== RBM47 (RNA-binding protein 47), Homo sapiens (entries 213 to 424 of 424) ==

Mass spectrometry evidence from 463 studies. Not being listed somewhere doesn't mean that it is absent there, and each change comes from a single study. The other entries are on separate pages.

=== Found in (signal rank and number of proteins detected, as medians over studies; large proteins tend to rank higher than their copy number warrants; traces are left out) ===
cortical organoids; rank 2300 of 3400 (1 study)
olfactory mucosa; rank 2300 of 3300 (1 study)
bile duct; rank 2700 of 4600 (1 study)
SCaBER cells; rank 2900 of 5400 (1 study)
1321N1 cells; rank 4200 of 11000 (1 study)
stem cell-derived cerebral organoids; rank 3000 of 5600 (1 study)
SNU-387 cells; rank 3200 of 6300 (2 studies, 1000 to 5300)
HCT116 cells; rank 3300 of 6700 (9 studies, middle half 2900 to 4700)
pancreatic stroma; rank 2900 of 5300 (1 study)
liver; rank 2800 of 4800 (16 studies, middle half 1900 to 3000)
pancreatic stellate cells; rank 2600 of 4200 (1 study)
OV81.2 cells; rank 3400 of 7200 (1 study)
MIA PaCa-2 cells; rank 3400 of 7000 (3 studies, 2500 to 3800)
Huh7 cells (Homo sapiens with Severe acute respiratory syndrome coronavirus 2); rank 3600 of 7600 (1 study)
trophectoderm-like cells; rank 3800 of 8600 (1 study)
EBC-1 cells; rank 3400 of 7100 (1 study)
SK-MEL-28 cells; rank 4300 of 11000 (1 study)
ChiPS4 cells; rank 2600 of 3900 (1 study)
SW480 and SW620 cells; rank 2500 of 3700 (1 study)
NT2-D1 cells; rank 2900 of 4800 (1 study)
Huh7 cells (Homo sapiens with MERS coronavirus); rank 3500 of 6900 (1 study)
PSN1 cells; rank 4000 of 8900 (1 study)
pancreatic cancer cells; rank 3600 of 7000 (2 studies, 2900 to 4300)
craniopharyngioma; rank 3100 of 5300 (1 study)
pancreatic tumor; rank 3900 of 8200 (2 studies, 3700 to 4100)
urothelial cells (Homo sapiens with BK polyomavirus); rank 3700 of 7500 (1 study)
urothelial cells; rank 3700 of 7500 (1 study)
Mono-Mac-6 cells; rank 3400 of 6000 (1 study)
EGI-1 cells; rank 3400 of 5800 (1 study)
blood neutrophils; rank 3000 of 4500 (3 studies, 2800 to 3300)
RCC4 cells; rank 3500 of 6300 (1 study)
RPMI-8226 cells; rank 3500 of 6200 (2 studies, 3300 to 3700)
vertebra bone marrow; rank 3300 of 5400 (1 study)
HK-2 cells; rank 3100 of 4600 (2 studies, 3000 to 3200)
HaCaT cells; rank 4400 of 9000 (2 studies, 3900 to 4800)
metastatic pancreatic ductal adenocarcinoma tumor; rank 3800 of 7000 (1 study)
luminal progenitor cells; rank 3500 of 5800 (1 study)
HepG2 cells; rank 4100 of 7800 (7 studies, 1900 to 5500)
NCI-H1975 cells; rank 4100 of 7900 (1 study)
SK-N-SH cells (Homo sapiens with Severe acute respiratory syndrome coronavirus 2); rank 3200 of 4600 (1 study)
H460 cells; rank 3900 of 6500 (1 study)
kidney tubular epithelial cells; rank 4600 of 9200 (1 study)
293T cells; rank 4300 of 7600 (1 study)
293T cells (Homo sapiens with Severe acute respiratory syndrome coronavirus 2); rank 4300 of 7600 (1 study)
OV231 cells; rank 4200 of 7200 (1 study)
MM6 cells; rank 3800 of 5900 (1 study)
MCF10A cells; rank 4300 of 7300 (4 studies, 2900 to 5100)
mammary xenograft tumor (Homo sapiens with Mus musculus); rank 4600 of 8100 (1 study)
iPSC-derived retinal pigment epithelium; rank 4400 of 7600 (1 study)
head and neck squamous cell carcinoma tumor; rank 4900 of 9200 (1 study)
HEK293T cells; rank 4600 of 8100 (3 studies, 4300 to 5500)
pancreatic neuroendocrine neoplasm; rank 4300 of 7000 (1 study)
iPSC-derived midbrain progenitor cells; rank 4300 of 6700 (1 study)
SW480 cells; rank 4800 of 8200 (2 studies, 4100 to 5500)
Jurkat cells; rank 4700 of 7500 (1 study)
HEK293 cells; rank 4800 of 7700 (8 studies, middle half 4600 to 5200)
OPM-2 cells; rank 5000 of 8100 (1 study)
synovial membrane; rank 4800 of 7000 (1 study)
Flp-In T-REx 293 cells; rank 5300 of 8300 (1 study)
JJN-3 cells; rank 5400 of 8400 (1 study)
K562 cells; rank 5000 of 7300 (4 studies, 1100 to 5700)
embryoid bodies; rank 5000 of 7200 (1 study)
A375 cells; rank 5800 of 8600 (2 studies, 5600 to 6000)

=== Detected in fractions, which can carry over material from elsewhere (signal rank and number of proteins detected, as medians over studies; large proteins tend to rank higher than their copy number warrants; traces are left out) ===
SK-N-AS cells, plasma membrane; rank 1000 of 4400 (1 study)

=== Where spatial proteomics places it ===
nucleus; NCI-H1975 cells, NCI-H2009 cells, NCI-H727 cells, Flp-In 293 cells
high-density nucleosol, including ribosome; HCC827 cells, MCF7 cells, NCI-H322 cells, U251 cells

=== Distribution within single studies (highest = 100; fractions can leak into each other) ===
prostate cancer cell lines 100, kidney cancer cell lines 81, large intestine cancer cell lines 80, esophagus cancer cell lines 79, down to soft tissue cancer cell lines 13
HCC1954 cells 100, SK-BR-3 cells 80, HCC1937 cells 71, HCC70 cells 70, down to BT-549 cells 30
HCC1419 cells 100, CAL-51 cells 71, BT-20 cells 60, MCF7 cells 52, down to MDA-MB-157 cells 24
hepatocytes 100, Kupffer cells 22, hepatic stellate cells 4
induced pluripotent stem cells 100, embryoid bodies 23, foreskin fibroblasts 17
HT-29 cells 100, induced pluripotent stem cells 44, RKO cells 4
embryoid bodies 100, embryonic stem cells 51, foreskin fibroblasts 40
CCRF-SB cells 100, COG-LL-394h cells 95, MHH-CALL-4 cells 81, Kasumi-10 cells 80, down to NALM-6 cells 3
TT cells 100, SU.86.86 cells 83, KYSE-270 cells 29
NUGC cells 100, MKN cells 43
CAL-33 cells 100, SK-N-AS cells 15, Jurkat cells 11, HEK293T cells 7
HuH-1 cells 100, PLC/PRF/5 cells 72, HuH-6 cells 52, Hep3B cells 48, down to HLF cells 1
A431 cells 100, MCF7 cells 75, NCI-H1975 cells 73, K562 cells 30, down to SK-MEL-2 cells 8
Panc 10.05 cells 100, AsPC-1 cells 52, HPAC cells 38, MIA PaCa-2 cells 16, down to SW1990 cells 5
LNCaP cells 100, A549 cells 42, MCF7 cells 25, HepG2 cells 5, down to U2OS cells 2
HuH-1 cells 100, PLC/PRF/5 cells 71, Huh-6 cells 52, Hep3B cells 47, down to HLF cells 1
IGROV1 cells 100, CaOV3 cells 80, KURAMOCHI cells 68, A2780 cells 63, down to ES-2 cells 38
NOMO-1 cells 100, K562 cells 12
fractions of MDA-MB-231 cells: large extracellular vesicles 100, blebbisomes 1, small extracellular vesicles 1

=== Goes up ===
22Rv1 prostate cancer cells vs benign RWPE-1 cells, both in MEM — human 22Rv1 prostate cancer cells vs human RWPE-1 benign prostate epithelial cells — 2.2-fold (n=3)
riboflavin-deficient vs 1 µM riboflavin medium, 144 h — human A375 melanoma cells — 1.9-fold (n=5)
TGS1 knockdown vs control shRNA — human acute myeloid leukaemia cells — 1.8-fold (n=3)
EBV infection (2 days) vs uninfected — primary B cells isolated from human peripheral blood and cultured — 1.9-fold (n=3)
EBV infection (4 days) vs uninfected — primary B cells isolated from human peripheral blood and cultured — 1.8-fold (n=3)
EBV infection (7 days) vs uninfected — primary B cells isolated from human peripheral blood and cultured — 2.9-fold (n=3)
EBV infection (14 days) vs uninfected — primary B cells isolated from human peripheral blood and cultured — 4.3-fold (n=3)
EBV infection (28 days) vs uninfected — primary B cells isolated from human peripheral blood and cultured — 4-fold (n=3)
triple-negative breast tumor vs matched adjacent non-tumor tissue — surgically resected breast tissue from patients with triple-negative breast cancer — 2.2-fold (n=9)
SARS-CoV-2 infection vs mock, both vehicle-treated — primary normal human bronchial epithelial cells (NHBE) grown in culture — 1.7-fold (n=6)
interferon gamma (600 ng/ml, 48 h) vs DMSO vehicle control — colorectal cancer patient-derived organoid cells expanded in culture — 1.4-fold (n=3)
embryoid body differentiation vs undifferentiated stem cells — embryoid bodies differentiated from human HS980 embryonic stem cells vs human HS980 embryonic stem cells — 1.9-fold (n=3)
5 µM FRB44 vs untreated — patient-derived GNS166 glioma stem cells cultured as adherent neural stem cell cultures — 3.4-fold (n=4)
5 µM FRB56 vs untreated — patient-derived GNS166 glioma stem cells cultured as adherent neural stem cell cultures — 2.5-fold (n=4)
YRDC knockdown vs control knockdown, both in high threonine medium — human GSC456 glioblastoma stem cells — 2.5-fold (n=4)
BRG1 knockout after 8 months vs early time point — human HCT116 colorectal cancer cells — 1.3-fold (n=2)
hypoxia (1% O2, 1 week) vs normoxia (21% O2) — human HEK293 wild-type cells — 1.6-fold (n=3)
RSL3 vs vehicle (DMSO) — human HT-1080 fibrosarcoma cells — 1.4-fold (n=3)
PHD2 and GSTP1 double knockout vs control — human HT29 colorectal cancer cells — 1.8-fold (n=3)
10 µM DUBTAC A1 (48 h) vs DMSO — human Huh7 cells — 1.5-fold (n=3)
replicative senescence vs proliferative — human IMR90 lung fibroblasts — quantified only in Senescent (n=4)
induced hepatocytes vs iPSCs, both control — induced hepatocytes differentiated from human iPSCs in culture vs human induced pluripotent stem cells — 3.9-fold (n=5)
iPSC 201B7 vs parental dermal fibroblasts — human induced pluripotent stem cells 201B7 vs human dermal fibroblasts HDF1388 in culture — quantified only in iPSC (n=3)
lesional vs non-lesional skin of psoriasis patients — laser-microdissected inner epidermis (excluding stratum corneum) of human skin biopsies — 1.8-fold (n=8)
day 7 of differentiation vs day 0 iPSCs — human Ff-I01 iPSCs differentiated into hepatocyte-like cells in 2D culture — 2.4-fold (n=3)
day 9 of differentiation vs day 0 iPSCs — human Ff-I01 iPSCs differentiated into hepatocyte-like cells in 2D culture — 2.1-fold (n=3)
day 11 of differentiation vs day 0 iPSCs — human Ff-I01 iPSCs differentiated into hepatocyte-like cells in 2D culture — 2-fold (n=3)
day 13 of differentiation vs day 0 iPSCs — human Ff-I01 iPSCs differentiated into hepatocyte-like cells in 2D culture — 2.8-fold (n=3); this study has 2 more such comparisons
basal-out suspension culture vs Matrigel culture, both in differentiation medium for 6 days — human jejunal enteroids derived from adult stem cells — 1.9-fold (n=4)
apical-out suspension culture vs Matrigel culture, both in differentiation medium for 6 days — human jejunal enteroids derived from adult stem cells — 2.8-fold (n=4)
RNF19B activation vs non-targeting control, both after CTL019 CAR-T cells — human JeKo-1 mantle cell lymphoma cells with CRISPR activation — 2.3-fold (n=3)
pitavastatin (24 h) vs DMSO, in LacZ-expressing cells — chronically BRAF-inhibitor adapted human K029A melanoma cells — 1.5-fold (n=3)
apalutamide-resistant vs parental — human LNCaP prostate cancer cells grown as 3D organoids in matrix — 2.3-fold (n=4)
LNCaP prostate cancer cells vs benign RWPE-1 cells, both in MEM — human LNCaP prostate cancer cells vs human RWPE-1 benign prostate epithelial cells — 2.3-fold (n=3)
10 nM R1881 vs ethanol vehicle — human LNCaP cells grown in charcoal-stripped serum medium — 2.8-fold (n=3)
lung adenocarcinoma vs squamous cell carcinoma — formalin-fixed paraffin-embedded non-small cell lung cancer tissue — 2.1-fold (n=14)
M1 macrophages vs monocytes — monocyte-derived myeloid cells from healthy human blood donors vs monocytes from healthy human blood donors — 2.3-fold (n=3)
co-culture with neural progenitor cells vs spheroids alone — human MCF-7 breast cancer cells FACS-sorted from 3D spheroids — 1.4-fold (n=4)
palbociclib (7 days) vs DMSO, in serum-containing medium — human MDA-MB-231 breast cancer cells — 1.8-fold (n=2)
palbociclib (7 days) vs DMSO, serum-free medium for the last 24 h — human MDA-MB-231 breast cancer cells — 1.7-fold (n=3)
MDA-MB-231 triple-negative breast cancer cells vs non-tumorigenic MCF-10A cells — human MDA-MB-231 breast cancer cells vs human MCF-10A breast epithelial cells — 2.5-fold (n=9)
RMC-7977 (24 h) vs DMSO — human PANC-1 pancreatic cancer cells — 1.9-fold (n=3)
RMC-7977 (168 h) vs DMSO — human PANC-1 pancreatic cancer cells — 1.8-fold (n=3)
sotorasib (5 days) vs DMSO — human pancreatic ductal adenocarcinoma cells — 1.8-fold (n=3)
JWJ-01-306 (5 days) vs DMSO — human pancreatic ductal adenocarcinoma cells — 1.6-fold (n=3)
day 59 duct-like organoids vs day 13 pancreatic progenitors — pancreatic cells differentiated in vitro from human embryonic stem cell line HUES8 — 3.6-fold (n=3)
compound T (48 h) vs DMSO — human PC3 cells — 1.6-fold (n=3)
day 8 vs day 0 of neuronal induction, 2D culture — human ReNcell neural stem cells differentiated into neurons — 1.4-fold (n=2)
day 18 vs day 0 of neuronal induction, 2D culture — human ReNcell neural stem cells differentiated into neurons — 1.8-fold (n=2)
rosiglitazone vs DMSO (8 days) — in vitro differentiated human SGBS adipocytes — 1.5-fold (n=3)
differentiation for 10 days vs undifferentiated, wild type — human SH-SY5Y neuroblastoma cells — 1.7-fold (n=3)
CDS2 knockout vs control sgRNA — human SK-MEL-2 melanoma cells — 4.5-fold (n=4)
SW620 vs SW480 cells — human SW620 colorectal adenocarcinoma cells vs human SW480 colorectal adenocarcinoma cells — 1.9-fold (n=3)
PMA-differentiated M0 macrophages vs undifferentiated THP-1 monocytes — PMA-differentiated human THP-1 macrophages vs human THP-1 cells — 4.1-fold (n=3)
M1-like polarization (IFN-gamma + LPS) vs M0 macrophages — PMA-differentiated human THP-1 macrophages — 1.6-fold (n=3)
prostratin vs untreated — human U1 promonocytic cells latently infected with HIV-1 — 1.7-fold (n=3)
DON vs untreated — human U1 promonocytic cells latently infected with HIV-1 — 1.5-fold (n=3)
DON plus prostratin vs untreated — human U1 promonocytic cells latently infected with HIV-1 — 1.4-fold (n=3)
temozolomide for 6 days vs untreated — human U251 glioblastoma cells under continuous temozolomide treatment — 1.8-fold (n=5)
EL133 vs DMSO — human U2OS cells — 2.3-fold (n=4)
prostratin vs untreated — human U937 promonocytic cells — 1.4-fold (n=3)
1 nM R1881 for 14 h vs DMSO — human VCaP prostate cancer cells after 2 days in hormone-deprived medium — 1.7-fold (n=3)
1 nM R1881 for 28 h vs DMSO — human VCaP prostate cancer cells after 2 days in hormone-deprived medium — 1.6-fold (n=3)
100 mM ethanol for 48 h vs untreated — human VL-17A cells (HepG2 derivative overexpressing alcohol dehydrogenase and CYP2E1) — 1.7-fold (n=5)
etoposide-resistant WERI-ETOR vs parental WERI-RB1 — human WERI-RB1 retinoblastoma cells — quantified only in WERI-ETOR (n=5)

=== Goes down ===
PR8 wild-type influenza A virus infection vs mock — human A549 cells — 1.8-fold (n=6)
PR8 virus with NS1 F103/M106 infection vs mock — human A549 cells — 2.2-fold (n=6)
ulcerative colitis affected area vs control — ascending colon biopsies from pediatric patients — 2.1-fold (n=30)
prototypic OROV BeAn infection vs mock — brain organoids derived from human induced pluripotent stem cells — 5.4-fold (n=3)
colorectal adenocarcinoma vs matched benign colonic mucosa — colorectal adenocarcinoma tissue of colorectal cancer patients vs colonic mucosa of colorectal cancer patients — 2.4-fold (n=15)
cortical organoids (IDMA medium) vs undifferentiated iPSCs — 10-week cortical organoids differentiated from human induced pluripotent stem cells vs human induced pluripotent stem cells (UCLiOO017-A-1 line) — quantified only in iPSC (n=3)
embryoid bodies vs iPSCs — embryoid bodies differentiated from human hi12 iPSCs vs human hi12 induced pluripotent stem cells — 4.4-fold (n=3)
embryoid body differentiation vs undifferentiated stem cells — embryoid bodies differentiated from human H9 embryonic stem cells vs human H9 embryonic stem cells — 1.8-fold (n=3)
invasive carcinoma vs FOXJ1-negative epithelium — laser-microdissected epithelial cells from human fallopian tube lesions and high-grade serous carcinoma — 1.6-fold (n=6)
TGFB1 (10 ng/mL, 48 h) vs untreated — human HCCLM3 hepatocellular carcinoma cells — 1.8-fold (n=3)
Ngn2-induced neurons (18 days) vs hiPSCs — human hiPSC-derived Ngn2-induced neurons vs human hiPSCs — 22-fold (n=2)
day 1 vs day 0 of neuronal differentiation — H9 human embryonic stem cells differentiating into induced neurons by NGN2 induction — 2.3-fold (n=2)
day 2 vs day 0 of neuronal differentiation — H9 human embryonic stem cells differentiating into induced neurons by NGN2 induction — 5.3-fold (n=2)
day 4 vs day 0 of neuronal differentiation — H9 human embryonic stem cells differentiating into induced neurons by NGN2 induction — 7.3-fold (n=2)
day 6 vs day 0 of neuronal differentiation — H9 human embryonic stem cells differentiating into induced neurons by NGN2 induction — 9-fold (n=2); this study has 3 more such comparisons
9 days of differentiation vs undifferentiated iPSCs — human iPSC-derived NGN2-induced glial-free excitatory neurons (igNeurons) differentiated from iPSCs — 13000-fold (n=3)
day 40 neurons vs undifferentiated iPSCs — human iPSC-derived NGN2-induced glial-free excitatory neurons (igNeurons) differentiated from iPSCs — quantified only in iPSC day 0 (n=3)
day 7 of neuronal induction vs undifferentiated iPSCs — human iPSC-derived cells carrying doxycycline-inducible NGN2, cultured feeder-free — quantified only in iPSC (n=3)
day 14 of neuronal induction vs undifferentiated iPSCs — human iPSC-derived cells carrying doxycycline-inducible NGN2, cultured feeder-free — quantified only in iPSC (n=3)
Crohn's disease vs healthy control — intestinal biopsies (ileum or colon) from newly diagnosed, treatment-naive patients and healthy controls — 1.5-fold (n=67)
iPSC-derived endothelial cells (day 21) vs undifferentiated iPSCs — human iPSC-derived endothelial cells vs human induced pluripotent stem cells — 3.9-fold (n=3)
passage 0 vs day 17 of differentiation — human induced pluripotent stem cells differentiated into keratinocytes in culture — 3.2-fold (n=5)
day 3 of neuronal differentiation vs undifferentiated iPSCs — human KOLF2.1J iPSCs differentiated into neurons in culture — 57-fold (n=5)
day 10 of neuronal differentiation vs undifferentiated iPSCs — human KOLF2.1J iPSCs differentiated into neurons in culture — 25000-fold (n=5)
day 14 of neuronal differentiation vs undifferentiated iPSCs — human KOLF2.1J iPSCs differentiated into neurons in culture — 13-fold (n=5)
day 21 of neuronal differentiation vs undifferentiated iPSCs — human KOLF2.1J iPSCs differentiated into neurons in culture — 27-fold (n=5)
day 28 of neuronal differentiation vs undifferentiated iPSCs — human KOLF2.1J iPSCs differentiated into neurons in culture — 10000-fold (n=5)
day 1 vs day 0 of doxycycline-induced NGN3 differentiation — human NGN3-inducible iPSC-derived neurons (NGN3m line) differentiated in culture — 1.8-fold (n=3)
day 3 vs day 0 of doxycycline-induced NGN3 differentiation — human NGN3-inducible iPSC-derived neurons (NGN3m line) differentiated in culture — quantified only in Day 0 (n=3)
day 5 vs day 0 of doxycycline-induced NGN3 differentiation — human NGN3-inducible iPSC-derived neurons (NGN3m line) differentiated in culture — quantified only in Day 0 (n=3)
PUM2 siRNA vs non-targeting siRNA — human KGN granulosa tumor cells — 1.5-fold (n=3)
idiopathic pulmonary fibrosis vs control — lung tissue biopsies from adult patients — 1.7-fold (n=11)
squamous cell carcinoma vs adenocarcinoma — early-stage non-small cell lung cancer tumours — 1.6-fold (n=32)
squamous cell carcinoma vs adenocarcinoma — primary non-small cell lung tumours from patients — 2.6-fold (n=24)
tamoxifen-resistant (TAMR) vs parental, both serum-starved and unstimulated — human MCF7 breast cancer cells — 1.7-fold (n=3)
WEHI-092 (10 µM, 24 h) vs DMSO — human MDA-MB-231 breast cancer cells — 1.6-fold (n=5)
WEHI-092 (24 h) vs DMSO — human MDA-MB-231 breast cancer cells — 1.6-fold (n=5)
TGF-beta (24 h) vs unstimulated — human NCI-H1975 lung carcinoma cells — 1.5-fold (n=3)
wheldone (1 µM, 24 h) vs DMSO — human OVCAR3 ovarian cancer cells — 1.8-fold (n=3)
PC3 prostate cancer cells vs benign RWPE-1 cells, both in MEM — human PC3 prostate cancer cells vs human RWPE-1 benign prostate epithelial cells — 3.4-fold (n=3)
KSFM vs MEM culture medium in RWPE-1 cells — human RWPE-1 benign prostate epithelial cells — 2-fold (n=3)
10 µM TBBPA vs DMSO (8 days) — in vitro differentiated human SGBS adipocytes — 1.6-fold (n=4)
4 days vs 0 min of differentiation — human pluripotent stem cells differentiating into cerebral organoids — 1.4-fold (n=4)
MZ1-resistant vs parental — human SUM159 breast cancer cells — 1.7-fold (n=4)

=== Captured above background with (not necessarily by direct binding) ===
RNA1.2 sense probe vs antisense probe — lncRNA RAP-MS pull-downs from human foreskin fibroblasts lytically infected with HCMV Toledo — quantified only in RNA1.2 sense (n=2)
TurboID-NUDT5 vs TurboID-GFP — streptavidin pull-downs from human HEK293 Flp-In cells expressing doxycycline-induced TurboID-NUDT5, grown with adenosine and biotin vs streptavidin pull-downs from human HEK293 Flp-In cells expressing doxycycline-induced TurboID-GFP, grown with adenosine and biotin — 3.7-fold (n=3)
HA-tagged IGF2BP2 pull-down vs empty-vector control pull-down, mock-infected — anti-HA pull-downs from human Huh7.5 hepatoma cells — quantified only in IGF2BP2 mock (n=5)
HA-tagged IGF2BP2 pull-down vs empty-vector control pull-down, Zika virus-infected — anti-HA pull-downs from human Huh7.5 hepatoma cells — quantified only in IGF2BP2 ZIKV (n=5)
MX2-TurboID fusion vs TurboID released from MX2 (T2A control), no interferon — streptavidin pull-downs of biotinylated proteins from human U87-MG cells expressing doxycycline-induced MX2 constructs with TurboID — 7.1-fold (n=4)
MX2-TurboID fusion vs TurboID released from MX2 (T2A control), both infected with HSV-1 — streptavidin pull-downs of biotinylated proteins from human U87-MG cells expressing doxycycline-induced MX2 constructs with TurboID — quantified only in MX2 HSV-1 (n=4)

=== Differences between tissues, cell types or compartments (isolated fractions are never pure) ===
immune-enriched vs tumor-enriched cellular neighborhood — archival FFPE triple-negative breast cancer tissue, laser-microdissected cellular neighborhoods — 1.7-fold higher (n=4)
cancer-associated fibroblasts vs cancer cell lines — Homo sapiens — 9.5-fold lower (n=3)
FOXJ1-positive vs FOXJ1-negative epithelium — laser-microdissected epithelial cells from human fallopian tube lesions and high-grade serous carcinoma — 1.5-fold higher (n=25)
fibroblasts vs iPSCs — Homo sapiens — 5.7-fold lower (n=3)
HCT116 vs HCT15 cells, both with BSA vehicle — Homo sapiens — 4-fold lower (n=6)
hepatic stellate cells vs hepatocytes — Homo sapiens — 22-fold lower (n=3)
HT-29 cells vs iPSCs — Homo sapiens — 2.3-fold higher (n=3)
hiPS cells vs HEK293 cells, both carrying inducible KRAB-dCas9 — Homo sapiens — 26-fold higher (n=3)
KURAMOCHI vs OVSAHO cells — Homo sapiens — 1.7-fold higher (n=6)
liver sinusoidal endothelial cells vs hepatocytes — Homo sapiens — quantified only in Hepatocytes (n=3)
MCF-7 vs HEK293 cells — Homo sapiens — 7.3-fold higher (n=3)
RKO cells vs iPSCs — Homo sapiens — 11-fold lower (n=3)